**Xenopus tropicalis hsd17b12, Very-long-chain 3-oxoacyl-CoA reductase**

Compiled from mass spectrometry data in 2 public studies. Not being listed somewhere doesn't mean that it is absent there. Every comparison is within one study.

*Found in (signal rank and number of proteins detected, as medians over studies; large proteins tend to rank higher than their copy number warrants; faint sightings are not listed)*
- embryo — no. 950 of 1900 (1 study)
- toe tip with claw — no. 1100 of 2100 (1 study)
- toe tip — no. 1500 of 2300 (1 study)